**Protein abundance in Zymomonas mobilis 2032 during mid-glucose fermentation of inhibitor-free synthetic hydrolysate [1-526 of 1579]**

Zymomonas mobilis is an ethanol-producing bacterium that breaks down glucose through the Entner–Doudoroff pathway. Strain 2032 carries extra genes that let it use xylose as well. Here it was grown anaerobically in pH-controlled bioreactors on a chemically defined synthetic hydrolysate modelled on concentrated corn stover hydrolysate, without the lignocellulose-derived inhibitors. Whole cells were sampled when about half the glucose had been consumed.

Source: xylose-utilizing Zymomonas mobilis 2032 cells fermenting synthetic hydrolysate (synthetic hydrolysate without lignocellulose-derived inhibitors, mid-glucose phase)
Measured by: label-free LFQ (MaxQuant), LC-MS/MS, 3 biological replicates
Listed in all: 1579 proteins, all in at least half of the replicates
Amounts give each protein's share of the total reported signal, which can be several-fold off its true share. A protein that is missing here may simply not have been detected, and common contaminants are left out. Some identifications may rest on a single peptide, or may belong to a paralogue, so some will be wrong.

gene	protein	amount (%)
gap	Glyceraldehyde-3-phosphate dehydrogenase	2.1
pyk	pyruvate kinase	1.8
tuf	Elongation factor Tu	1.7
groEL	Chaperonin GroEL	1.7
pgk	Phosphoglycerate kinase	1.6
pdc	Pyruvate decarboxylase	1.5
dnaK	Chaperone protein DnaK	1.4
atpD	ATP synthase subunit beta	1.4
edd	Phosphogluconate dehydratase	1.3
rpsA	ribosomal protein S1	1.2
fusA	Elongation factor G	1.1
metE	5- methyltetrahydropteroyltriglutamate--homocysteine S-methyltransferase	1.1
zwf	Glucose-6-phosphate 1-dehydrogenase	0.98
eno	Enolase	0.97
adhB	Alcohol dehydrogenase 2	0.97
atpA	ATP synthase subunit alpha	0.95
gpmA	2,3-bisphosphoglycerate-dependent phosphoglycerate mutase	0.93
rpoC	DNA-directed RNA polymerase subunit beta'	0.87
ilvC	Ketol-acid reductoisomerase (NADP(+))	0.86
tig	Trigger factor	0.84
rpoB	DNA-directed RNA polymerase subunit beta	0.79
pgi	Glucose-6-phosphate isomerase	0.76
rpsD	Small ribosomal subunit protein uS4	0.7
glk	Glucokinase	0.68
rpsB	Small ribosomal subunit protein uS2	0.68
rplL	Large ribosomal subunit protein bL12	0.68
motB3	flagellar motor protein MotB	0.64
tsf	Elongation factor Ts	0.61
pepN2	aminopeptidase N	0.6
rplY	Large ribosomal subunit protein bL25	0.59
rpsI	ribosomal protein S9	0.56
rpsE	Small ribosomal subunit protein uS5	0.56
rplD	Large ribosomal subunit protein uL4	0.55
gltB	glutamate synthase large subunit	0.55
ZMO0279	putative cold-shock DNA-binding protein	0.54
gfo	Glucose--fructose oxidoreductase	0.53
pnp	Polyribonucleotide nucleotidyltransferase	0.52
rpsG	Small ribosomal subunit protein uS7	0.52
infB	Translation initiation factor IF-2	0.51
clpB	ATP-dependent chaperone ClpB	0.49
rplE	Large ribosomal subunit protein uL5	0.49
rplI	Large ribosomal subunit protein bL9	0.49
rplC	Large ribosomal subunit protein uL3	0.48
rplB	Large ribosomal subunit protein uL2	0.48
guaB	inosine-5'-monophosphate dehydrogenase	0.47
typA	GTP-binding protein TypA/BipA	0.46
ZMO1109	tetratricopeptide-like helical domain-containing protein	0.46
ZMO1490	putative outer membrane associated protein	0.44
rpsC	Small ribosomal subunit protein uS3	0.43
rplA	Large ribosomal subunit protein uL1	0.42
ZMO1270	8-amino-7-oxononanoate synthase	0.41
rplQ	Large ribosomal subunit protein bL17	0.4
glnA	type I glutamine synthetase	0.38
exoC	phosphomannomutase	0.38
frk	Fructokinase	0.37
rplF	Large ribosomal subunit protein uL6	0.35
argG	Argininosuccinate synthase	0.34
eda	2-dehydro-3-deoxy-phosphogluconate aldolase	0.34
gatA	Glutamyl-tRNA(Gln) amidotransferase subunit A	0.34
ZMO1779	antibiotic biosynthesis monooxygenase	0.34
ftsZ	cell division protein FtsZ	0.33
csbD	general stress protein CsbD	0.33
rpsP	Small ribosomal subunit protein bS16	0.33
groES	Co-chaperonin GroES	0.32
rplK	Large ribosomal subunit protein uL11	0.32
purB	adenylosuccinate lyase	0.32
rplX	Large ribosomal subunit protein uL24	0.31
glyA	Serine hydroxymethyltransferase	0.31
rpsM	Small ribosomal subunit protein uS13	0.31
rpsH	Small ribosomal subunit protein uS8	0.3
rplV	Large ribosomal subunit protein uL22	0.3
ZMO0183	ABC transporter-like protein	0.3
fhs	Formate--tetrahydrofolate ligase	0.29
mdoD	glucan biosynthesis protein MdoD	0.29
metK	S-adenosylmethionine synthase	0.29
rpoA	DNA-directed RNA polymerase subunit alpha	0.28
ndh	FAD-dependent pyridine nucleotide-disulfide oxidoreductase	0.28
rplN	Large ribosomal subunit protein uL14	0.27
ZMO2002	ribosomal protein S12	0.27
ZMO0676	cystathionine gamma-synthase	0.27
adhA	Alcohol dehydrogenase 1	0.27
rplR	Large ribosomal subunit protein uL18	0.27
ZMO1491	Outer membrane protein beta-barrel domain-containing protein	0.27
aspS	Aspartate--tRNA(Asp/Asn) ligase	0.26
thiC	Phosphomethylpyrimidine synthase	0.26
ZMO1609	Uncharacterized protein	0.26
ppc	phosphoenolpyruvate carboxylase	0.25
rpsK	Small ribosomal subunit protein uS11	0.25
pepA2	leucyl aminopeptidase	0.25
rpsF	Small ribosomal subunit protein bS6	0.25
rplJ	Large ribosomal subunit protein uL10	0.24
ssdA	succinate-semialdehyde dehydrogenase SSADH	0.24
carB	Carbamoyl phosphate synthase large chain	0.24
grpE	Protein GrpE	0.24
argD	acetylornithine and succinylornithine aminotransferase	0.24
ZMO0244	HU family DNA-binding protein	0.24
nusA	transcription termination protein NusA	0.23
rplP	Large ribosomal subunit protein uL16	0.22
ZMO0234	protease Do	0.22
hisD	Histidinol dehydrogenase	0.22
rplM	ribosomal protein L13	0.22
atpG	ATP synthase gamma chain	0.21
leuB	3-isopropylmalate dehydrogenase	0.21
ZMO1147	chaperone protein Skp (OmpH)	0.21
ZMO2004	ribosomal protein S19	0.21
galU	UTP-glucose-1-phosphate uridylyltransferase	0.21
ZMO0994	Late embryogenesis abundant protein	0.21
gatB	Aspartyl/glutamyl-tRNA(Asn/Gln) amidotransferase subunit B	0.21
asd	aspartate-semialdehyde dehydrogenase	0.21
thrC	threonine synthase	0.21
ZMO0153	Probable transcriptional regulatory protein ZMO0153	0.2
rplO	Large ribosomal subunit protein uL15	0.2
mtlD	mannitol-1-phosphate dehydrogenase	0.2
gltX2	Glutamate--tRNA ligase 2	0.2
rplW	Large ribosomal subunit protein uL23	0.2
rpsQ	Small ribosomal subunit protein uS17	0.2
hslU	heat shock protein ATPase subunit HslU	0.2
leuA	2-isopropylmalate synthase	0.2
secA	Protein translocase subunit SecA	0.2
rpmE	Large ribosomal subunit protein bL31	0.2
alaS	Alanine--tRNA ligase	0.19
fabI	enoyl-[acyl-carrier-protein] reductase FabI	0.19
katE	catalase	0.19
ZMO0973	hopanoid biosynthesis associated radical SAM protein HpnJ	0.19
ZMO0467	PpiC-type peptidyl-prolyl cis-trans isomerase	0.18
leuS	Leucine--tRNA ligase	0.18
ahcY	Adenosylhomocysteinase	0.18
lysC	aspartate kinase	0.18
ZMO0166	peptidoglycan-associated lipoprotein	0.18
valS	Valine--tRNA ligase	0.18
ileS	Isoleucine--tRNA ligase	0.17
topA	DNA topoisomerase 1	0.17
ZMO1468	Uncharacterized protein	0.17
cysI	Sulfite reductase [NADPH] hemoprotein beta-component	0.17
atpF	ATP synthase F0F1 B/B' subunit	0.16
rho	transcription termination factor Rho	0.16
ZMO0722	endothelin-converting enzyme 1	0.16
ZMO1107	transcriptional regulator AsnC family	0.16
ilvE	branched-chain amino acid aminotransferase	0.16
nusG	transcription termination/antitermination factor NusG	0.16
pheT	Phenylalanine--tRNA ligase beta subunit	0.16
rpmB	Large ribosomal subunit protein bL28	0.16
bfr1	bacterioferritin	0.15
lysK	lysine--tRNA ligase	0.15
guaA	GMP synthase [glutamine-hydrolyzing]	0.15
ZMO1222	3-oxoacyl-(acyl-carrier-protein) reductase	0.15
rplT	Large ribosomal subunit protein bL20	0.15
aroH	3-deoxy-7-phosphoheptulonate synthase	0.15
frr	Ribosome-recycling factor	0.15
pepN1	aminopeptidase N	0.15
prs	ribose-phosphate pyrophosphokinase	0.15
rplS	Large ribosomal subunit protein bL19	0.15
purH	bifunctional phosphoribosyl aminoimidazole carboxamide formyltransferase/IMP cyclohydrolase	0.15
serB	phosphoserine phosphatase SerB	0.15
infC	Translation initiation factor IF-3	0.15
pdhB	Pyruvate dehydrogenase E1 component subunit beta	0.15
ZMO0090	short-chain dehydrogenase/reductase SDR	0.15
dkgA	2,5-diketo-D-gluconate reductase A	0.15
ZMO0911	polysaccharide export system periplasmic protein	0.15
gyrB2	DNA gyrase B subunit	0.14
ltaE	threonine aldolase	0.14
argS	arginine--tRNA ligase	0.14
ychF	redox-regulated ATPase YchF	0.14
pgl	6-phosphogluconolactonase	0.14
ZMO2003	ribosomal protein S10	0.14
purA	Adenylosuccinate synthetase	0.14
etfB	electron transfer flavoprotein subunit beta	0.14
etfA	electron transfer flavoprotein subunit alpha	0.14
rpsT	Small ribosomal subunit protein bS20	0.14
pyrG	CTP synthase	0.14
clpX	ATP-dependent Clp protease ATP-binding subunit ClpX	0.13
ZMO1422	peptidase M16 domain protein	0.13
gnl	Gluconolactonase	0.13
cysK	cysteine synthase	0.13
thrS	Threonine--tRNA ligase	0.13
exbB	MotA/TolQ/ExbB proton channel	0.13
ftsH	ATP-dependent metalloprotease FtsH	0.13
purL	Phosphoribosylformylglycinamidine synthase subunit PurL	0.13
lon1	endopeptidase La	0.13
purC	Phosphoribosylaminoimidazole-succinocarboxamide synthase	0.13
dnaN	DNA polymerase III beta subunit	0.13
rpoD	RNA polymerase sigma 70 subunit RpoD	0.13
ilvI	acetolactate synthase large subunit	0.13
ispA2	geranylgeranyl pyrophosphate synthase	0.13
cysJ	Sulfite reductase [NADPH] flavoprotein alpha-component	0.13
pfl	formate acetyltransferase	0.13
acnA	aconitate hydratase	0.13
glyS	glycine--tRNA ligase subunit beta	0.12
gloA3	glyoxalase/bleomycin resistance protein dioxygenase	0.12
ZMO0318	short-chain dehydrogenase/reductase SDR	0.12
fabF	3-oxoacyl-(acyl-carrier-protein) synthase 2	0.12
ZMO1771	iron-containing alcohol dehydrogenase	0.12
ZMO0485	acyl-CoA dehydrogenase domain protein	0.12
ZMO1417	putative DEAD/DEAH box helicase	0.12
clpA	ATP-dependent Clp protease ATP-binding subunit clpA	0.12
gyrA	DNA gyrase A subunit	0.12
ZMO0694	YfdX protein	0.12
atpH	ATP synthase subunit delta	0.12
dapD	2,3,4,5-tetrahydropyridine-2,6-dicarboxylate N-succinyltransferase	0.12
trpB	tryptophan synthase beta subunit	0.12
serA1	D-3-phosphoglycerate dehydrogenase	0.12
hemB	porphobilinogen synthase	0.11
sucC	Succinate--CoA ligase [ADP-forming] subunit beta	0.11
cbbF1	inositol monophosphatase	0.11
tolB	Tol-Pal system protein TolB	0.11
argH	Argininosuccinate lyase	0.11
ZMO1866	beta-lactamase domain protein	0.11
ZMO1405	two-component response regulator	0.11
citC	isocitrate dehydrogenase NADP-dependent	0.11
qor	quinone oxidoreductase	0.11
leuC	3-isopropylmalate dehydratase large subunit	0.11
proS	Proline--tRNA ligase	0.11
ZMO1694	TonB-dependent receptor	0.11
hom	homoserine dehydrogenase	0.11
rpmI	Large ribosomal subunit protein bL35	0.11
clpP	ATP-dependent Clp protease proteolytic subunit	0.11
ZMO0684	CRISPR-associated protein Csy3 family	0.11
greA	Transcription elongation factor GreA	0.11
gltD	glutamate synthase small subunit	0.11
rpsO	Small ribosomal subunit protein uS15	0.11
nadB	L-aspartate oxidase	0.1
rpmG	Large ribosomal subunit protein bL33	0.1
pdxH	Pyridoxine/pyridoxamine 5'-phosphate oxidase	0.1
ahpC	alkyl hydroperoxide reductase	0.1
rplU	Large ribosomal subunit protein bL21	0.1
ZMO0169	short-chain dehydrogenase/reductase	0.099
ZMO1034	calcium-binding EF-hand-containing protein	0.099
ZMO0251	putative enamine deaminase RidA/yjgF	0.099
ZMO0038	ribosomal protein S30Ae/sigma 54 modulation protein	0.098
pdhA	Pyruvate dehydrogenase E1 component subunit alpha	0.098
ZMO0221	CarD family transcriptional regulator	0.098
atpG2	ATP synthase F0F1 B/B' subunit	0.097
glmS	Glutamine--fructose-6-phosphate aminotransferase [isomerizing]	0.097
metG	methionine--tRNA ligase	0.097
aroB	3-dehydroquinate synthase	0.096
ZMO0344	peptidase U62 modulator of DNA gyrase	0.096
aspB	aspartate/methionine/tyrosine aminotransferase	0.095
hisZ	ATP phosphoribosyltransferase regulatory subunit HisZ	0.095
dxr	1-deoxy-D-xylulose 5-phosphate reductoisomerase	0.095
hpnM	hopanoid biosynthesis associated membrane protein HpnM	0.095
tdcB	threonine dehydratase	0.094
ilvD	Dihydroxy-acid dehydratase	0.094
atpC	ATP synthase F0F1 epsilon subunit	0.094
rpmA	Large ribosomal subunit protein bL27	0.093
ppa	inorganic diphosphatase	0.092
gntK	gluconate kinase GntK	0.092
map	type I methionine aminopeptidase	0.092
cobS	cobalt chelatase subunit CobS	0.092
ZMO1148	YaeT-like component of outer membrane protein assembly complex	0.091
argB	Acetylglutamate kinase	0.091
purF	amidophosphoribosyltransferase	0.091
thiG	Thiazole synthase	0.09
ZMO0286	DUF541 domain-containing protein	0.089
ZMO1133	carbonate dehydratase	0.089
sppA	signal peptide peptidase SppA 67K type	0.088
serC	phosphoserine aminotransferase	0.088
ZMO0478	winged helix family two component transcriptional regulator	0.087
accC	acetyl-CoA carboxylase complex biotin carboxylase subunit	0.087
fabD	malonyl CoA-acyl carrier protein transacylase	0.087
ppk	polyphosphate kinase	0.086
tklB	transketolase	0.084
mdh	malate dehydrogenase	0.084
ZMO1705	thioredoxin domain-containing protein	0.084
pdhC	Dihydrolipoyllysine-residue acetyltransferase component of pyruvate dehydrogenase complex	0.084
fabZ	3-hydroxyacyl-[acyl-carrier-protein] dehydratase FabZ	0.083
ZMO0704	AMP-dependent synthetase and ligase	0.082
adk	Adenylate kinase	0.082
hisC	Histidinol-phosphate aminotransferase	0.082
ZMO1374	NAD-dependent epimerase/dehydratase	0.082
rpsR	Small ribosomal subunit protein bS18	0.081
trpS	tryptophanyl-tRNA synthetase	0.081
ZMO0857	DUF1013 domain-containing protein	0.081
efp	Elongation factor P	0.081
argF	ornithine carbamoyltransferase	0.08
engA	ribosome-associated GTPase EngA	0.079
dapA	4-hydroxy-tetrahydrodipicolinate synthase	0.079
oxyR	transcriptional regulator OxyR	0.079
rpoZ	DNA-directed RNA polymerase subunit omega	0.078
dys	deoxyhypusine synthase	0.078
acpP	Acyl carrier protein	0.078
ZMO2015	ComF family protein	0.077
ffh	signal recognition particle protein	0.077
tyrS	Tyrosine--tRNA ligase	0.077
pdxJ	Pyridoxine 5'-phosphate synthase	0.076
hisS	histidine--tRNA ligase	0.076
ZMO1135	peptidase U62 modulator of DNA gyrase	0.076
ZMO1690	chaperone DnaJ domain protein	0.075
mro	aldose 1-epimerase	0.075
hflX	GTP-binding proten HflX	0.075
ribB	3,4-dihydroxy-2-butanone 4-phosphate synthase	0.075
cysN	sulfate adenylyltransferase large subunit	0.074
budB	acetolactate synthase large subunit	0.074
ZMO1124	sigma-54-dependent Fis family transcriptional regulator	0.073
ZMO1727	aminotransferase class I and II	0.073
gltA	citrate synthase I	0.073
serS	Serine--tRNA ligase	0.073
cysQ	3'(2'),5'-bisphosphate nucleotidase CysQ	0.072
ZMO0449	Ancillary SecYEG translocon subunit/Cell division coordinator CpoB TPR domain-containing protein	0.072
ZMOp32x023	MTH538 TIR-like domain	0.072
hpnH	hopanoid biosynthesis associated radical SAM protein HpnH	0.071
flgE	flagellar hook protein FlgE	0.07
ZMO0407	GcrA cell cycle regulator	0.07
bcbE	putative capsular polysaccharide biosynthesis protein BcbE	0.069
ykgF	iron-sulfur cluster-binding protein YkgF	0.069
ZMO0844	sporulation domain-containing protein	0.069
metC	cystathionine beta-lyase	0.069
ZMO0756	TPR repeat-containing protein	0.068
ZMO1009	SapC family protein	0.068
purM	phosphoribosylformylglycinamidine cyclo-ligase	0.068
surE	5'-nucleotidase SurE	0.067
ZMO0298	Uncharacterized protein	0.067
sod	superoxide dismutase	0.067
nrdD	anaerobic ribonucleoside-triphosphate reductase	0.066
atpE	ATP synthase F0F1 C subunit	0.066
ispG	4-hydroxy-3-methylbut-2-en-1-yl diphosphate synthase (flavodoxin)	0.065
ZMO0965	efflux pump membrane protein	0.065
lhdA	lactate dehydrogenase LdhA	0.065
pyrE	orotate phosphoribosyltransferase	0.064
murC	UDP-N-acetylmuramate--L-alanine ligase	0.064
mreB	MreB/Mrl family cell shape determining protein	0.064
fliG	flagellar motor switch protein FliG	0.063
gstA	glutathione S-transferase domain protein	0.063
ZMO0917	2-nitropropane dioxygenase NPD	0.062
ZMO0693	OsmC family protein	0.062
folD	Bifunctional protein FolD	0.062
ZMO1773	aldo/keto reductase	0.062
glf	Glucose facilitated diffusion protein	0.062
ZMO1885	NADH:flavin oxidoreductase	0.062
kdsA	2-dehydro-3-deoxyphosphooctonate aldolase	0.062
sucD	succinyl-CoA synthetase alpha subunit	0.061
ribC	riboflavin synthase alpha subunit	0.06
ZMO0309	short-chain dehydrogenase/reductase SDR	0.06
mauG	MauG-like cytochrome-c peroxidase	0.06
argC	N-acetyl-gamma-glutamyl-phosphate reductase	0.06
ilvH	acetolactate synthase small subunit	0.06
ZMO1657	Tol-pal system protein YbgF	0.06
purK	phosphoribosylaminoimidazole carboxylase ATPase subunit PurK	0.06
lpd	Dihydrolipoyl dehydrogenase	0.059
ZMO1652	2-nitropropane dioxygenase NPD	0.059
ZMO0773	peptidyl-prolyl cis-trans isomerase cyclophilin type	0.059
rpsN	Small ribosomal subunit protein uS14	0.058
ZMO1760	penicillin-binding protein activator	0.058
argJ	Arginine biosynthesis bifunctional protein ArgJ	0.058
ZMO0142	YggS family pyridoxal phosphate enzyme	0.058
ZMO1895	adenosine kinase	0.057
ZMO0797	short-chain dehydrogenase/reductase SDR	0.057
purD	Phosphoribosylamine--glycine ligase	0.057
fabH	3-oxoacyl-(acyl-carrier-protein) synthase III	0.057
mutS	DNA mismatch repair protein MutS	0.057
rpsU	Small ribosomal subunit protein bS21	0.056
pyrF	orotidine 5'-phosphate decarboxylase	0.056
murB	UDP-N-acetylenolpyruvoylglucosamine reductase	0.056
pheS	Phenylalanine--tRNA ligase alpha subunit	0.055
carA	Carbamoyl phosphate synthase small chain	0.055
glnD	Bifunctional uridylyltransferase/uridylyl-removing enzyme	0.055
ZMOp32x025	Type III restriction endonuclease subunit R	0.055
fur	ferric uptake regulator Fur family	0.054
proA	Gamma-glutamyl phosphate reductase	0.054
sufS	SufS subfamily cysteine desulfurase	0.054
dapB	4-hydroxy-tetrahydrodipicolinate reductase	0.054
recA	Protein RecA	0.054
ZMO0753	glutaredoxin 3	0.054
cysS	Cysteine--tRNA ligase	0.053
ispH	4-hydroxy-3-methylbut-2-enyl diphosphate reductase	0.053
ZMO1412	transcriptional regulator MucR family	0.053
ZMO0256	D-lactate dehydrogenase	0.053
ZMO1355	ABC transporter related protein	0.053
trpE	anthranilate synthase component I	0.053
leuD	3-isopropylmalate dehydratase small subunit	0.052
hisA	1-(5-phosphoribosyl)-5-[(5-phosphoribosylamino)methylideneamino] imidazole-4-carboxamide isomerase	0.052
pyrC2	multifunctional complex type dihydroorotase	0.052
gltX1	Glutamate--tRNA ligase 1	0.052
ZMO1780	antibiotic biosynthesis monooxygenase	0.052
astB	N-succinylarginine dihydrolase	0.052
ZMO0441	ATP12 ATPase	0.051
ZMO1934	N-6 DNA methylase	0.051
pepA1	cytosol aminopeptidase	0.051
aroA	3-phosphoshikimate 1-carboxyvinyltransferase	0.051
ZMOp39x008	NAD(P)-dependent oxidoreductase	0.05
ptrB	oligopeptidase B PtrB	0.05
trxB	thioredoxin reductase	0.05
ibpA	heat-shock protein IbpA	0.05
dacC	D-alanyl-D-alanine carboxypeptidase DacC	0.05
rnd1	ribonuclease D	0.05
ZMO1656	XRE family transcriptional regulator	0.05
ZMO1844	oxidoreductase domain protein	0.05
cysD	Sulfate adenylyltransferase subunit 2	0.05
murA	UDP-N-acetylglucosamine 1-carboxyvinyltransferase	0.049
pepP	Xaa-Pro aminopeptidase PepP	0.049
ZMO0945	galactose mutarotase-like structural superfamily protein	0.049
ZMO1100	nucleotidyl transferase	0.049
ZMO0020	LUD domain-containing protein	0.049
secD	protein-export membrane protein SecD	0.048
glnB	nitrogen regulatory protein PII	0.048
ZMO0964	NodT family RND efflux system outer membrane lipoprotein	0.047
lysA	Diaminopimelate decarboxylase	0.047
ZMO1373	Uncharacterized protein	0.047
gmk	Guanylate kinase	0.046
infA	Translation initiation factor IF-1	0.046
ZMO0252	major intrinsic protein	0.045
prfA	Peptide chain release factor 1	0.045
dxs2	1-deoxy-D-xylulose-5-phosphate synthase 2	0.045
fbaB	fructose-bisphosphate aldolase	0.045
ZMO0442	HAD (haloacid dehalogenase) family phosphatase	0.044
ugd	UDP-glucose 6-dehydrogenase	0.044
glmU	Bifunctional protein GlmU	0.044
trpA	Tryptophan synthase alpha chain	0.044
ZMO0111	ABC transporter related protein	0.043
ZMOp33x023	NADP-dependent oxidoreductase domain protein	0.043
era	GTP-binding protein Era	0.043
ZMO1180	bifunctional ADP-dependent NAD(P)H-hydrate dehydratase/NAD(P)H-hydrate epimerase	0.043
prfB	peptide chain release factor 2	0.043
ZMO1511	DUF4167 domain-containing protein	0.043
lepA	Elongation factor 4	0.043
bcbG	putative capsular polysaccharide biosynthesis protein BcbG	0.043
ZMO1909	DUF177 domain-containing protein	0.042
sufC	FeS assembly ATPase SufC	0.042
cpsB	mannose-1-phosphate guanyltransferase CpsB	0.042
fpr	ferredoxin--NADP(+) reductase Fpr	0.042
rpiB	ribose 5-phosphate isomerase B	0.042
purQ	Phosphoribosylformylglycinamidine synthase subunit PurQ	0.042
nadA	quinolinate synthetase complex A subunit	0.042
ZMO0257	winged helix family two component transcriptional regulator	0.042
ZMO1043	LemA family protein	0.042
gshB	glutathione synthetase	0.041
ZMO1214	putative DEAD/DEAH box helicase	0.041
ZMO1021	alpha/beta fold family hydrolase-like protein	0.041
thiE1	thiamine phosphate synthase	0.041
hisG	ATP phosphoribosyltransferase	0.041
ddl	D-alanine--D-alanine ligase	0.041
cbbF2	inositol monophosphatase	0.041
ZMO0110	glycosyl transferase family 2	0.041
accA	Acetyl-coenzyme A carboxylase carboxyl transferase subunit alpha	0.041
fdxA	ferredoxin	0.041
hfq	RNA chaperone Hfq	0.04
ZMO1717	TonB family protein	0.04
ZMO1581	antibiotic biosynthesis monooxygenase	0.04
ZMO0120	dihydroorotate dehydrogenase/oxidase	0.04
ZMO1130	CinA domain-containing protein	0.04
obg	GTPase Obg	0.04
pyrC1	dihydroorotase	0.039
ispDF	Bifunctional enzyme IspD/IspF	0.039
ZMO0287	MFP subunit of RND efflux system transporter	0.039
ZMO0486	FAS1-like dehydratase domain-containing protein	0.039
ZMO1619	GatB/YqeY domain-containing protein	0.039
ZMO1925	sterol-binding peptidase U32 family peptidase	0.039
chvG	histidine kinase	0.039
cysH	Phosphoadenosine 5'-phosphosulfate reductase	0.039
pstS	phosphate ABC transporter substrate-binding protein PstS	0.039
nusB	transcription antitermination factor NusB	0.039
pstB	Phosphate import ATP-binding protein PstB	0.039
cat	chloramphenicol acetyltransferase	0.038
ZMO1385	toxic anion resistance family protein	0.038
hemA	5-aminolevulinic acid synthase	0.038
oprB2	carbohydrate-selective porin OprB	0.038
smpB	SsrA-binding protein	0.037
ZMOp32x022	SIR2-like protein	0.037
ZMO1372	short-chain dehydrogenase/reductase SDR	0.037
uvrA	UvrABC system protein A	0.036
proB	Glutamate 5-kinase	0.036
ZMO0414	MJ0042 family finger-like protein	0.036
trpR	NAD(P)H dehydrogenase (quinone)	0.036
ZMO0435	17 kDa surface antigen	0.036
ZMO2017	capsule biosynthesis phosphatase	0.036
ZMO0103	beta-lactamase	0.036
ZMO0908	putative capsule polysaccharide export protein	0.036
prfC	peptide chain release factor 3	0.036
phoH	PhoH family protein	0.035
rluC	RluC/D family pseudouridine synthase	0.035
ZMO0452	pyrrolo-quinoline quinone	0.035
ZMO0974	hopanoid biosynthesis associated protein HpnK	0.035
ZMO0559	AAA domain-containing protein	0.035
ZMO1703	ubiquinone biosynthesis hydroxylase UbiH/UbiF/VisC/COQ6 family	0.035
ZMO0125	YbaK/EbsC-like prolyl-tRNA editing protein	0.034
rpmD	Large ribosomal subunit protein uL30	0.034
yidC	Membrane protein insertase YidC	0.034
cheB2	response regulator receiver modulated CheB methylesterase	0.034
ZMO1441	FAD dependent oxidoreductase	0.034
ZMO1646	transcription-repair coupling factor	0.034
ZMO0511	Uncharacterized acyl-CoA thioester hydrolase ZMO0511	0.034
ZMO0787	glucose-methanol-choline oxidoreductase	0.033
hslO	Hsp33-like chaperonin hslO	0.033
ZMO0019	heparinase II/III family protein	0.033
glmM	Phosphoglucosamine mutase	0.033
ZMO1959	Apolipoprotein A1/A4/E	0.033
ZMO0862	YbaB/EbfC family DNA-binding protein	0.033
ZMO0148	DUF2141 domain-containing protein	0.033
cobT	cobalt chelatase subunit CobT	0.033
ZMO1740	DUF3297 domain-containing protein	0.033
uvrB	UvrABC system protein B	0.032
ZMO1845	PhnA protein	0.032
pdxA	4-hydroxythreonine-4-phosphate dehydrogenase	0.032
ZMO0122	Uncharacterized protein	0.032
hpnC	Hydroxysqualene synthase	0.032
aroC	Chorismate synthase	0.031
ZMO1442	Glucosamine inositolphosphorylceramide transferase 1 N-terminal domain-containing protein	0.031
ZMO1763	Uncharacterized protein	0.031
pbpF	1A family penicillin-binding protein	0.031
nrdA	ribonucleoside-diphosphate reductase alpha subunit	0.031
murG	UDP-N-acetylglucosamine--N-acetylmuramyl-(pentapeptide) pyrophosphoryl-undecaprenol N-acetylglucosamine transferase	0.031
ZMO1312	PpiC-type peptidyl-prolyl cis-trans isomerase	0.031
ZMO0739	antibiotic biosynthesis monooxygenase	0.031
glyQ	Glycine--tRNA ligase alpha subunit	0.031
folC	bifunctional folylpolyglutamate synthase/dihydrofolate synthase FolC	0.03
pyrH	Uridylate kinase	0.03
ssb	single-strand binding protein	0.03
ZMO0781	LysR family transcriptional regulator	0.03
ZMO0215	5-formyltetrahydrofolate cyclo-ligase	0.03
bfr2	bacterioferritin	0.03
ZMO0232	SpoU type tRNA/rRNA methyltransferase	0.03
hisF	Imidazole glycerol phosphate synthase subunit HisF	0.03
ZMO1429	NodT family RND efflux system outer membrane lipoprotein	0.03
ZMO1675	protein-disulfide isomerase-like protein	0.03
proC1	pyrroline-5-carboxylate reductase	0.029
murE	UDP-N-acetylmuramoyl-L-alanyl-D-glutamate--2,6-diaminopimelate ligase	0.029
ZMO1602	peptidase	0.029
rnfC	electron transport complex RnfABCDGE type C subunit	0.029
purS	phosphoribosylformylglycinamidine synthase subunit PurS	0.029
cbbF3	inositol monophosphatase	0.029
exbD1	biopolymer transport protein ExbD/TolR	0.029
ZMO0971	Adenine deaminase	0.029
ZMO0487	HpcH/HpaI aldolase	0.028
metH2	methionine synthase MetH2	0.028
fixC	electron-transferring-flavoprotein dehydrogenase	0.028
parC	DNA topoisomerase IV A subunit	0.028
accD	acetyl-CoA carboxylase beta subunit	0.028

Enzymes of central carbon metabolism dominate the most abundant proteins. These include glyceraldehyde-3-phosphate dehydrogenase, pyruvate kinase, phosphoglycerate kinase, phosphogluconate dehydratase, glucose-6-phosphate dehydrogenase, glucokinase and enolase. Pyruvate decarboxylase and alcohol dehydrogenase 2, which make ethanol, also rank near the top, as do translation factors, chaperones and ribosomal proteins of fast-growing cells.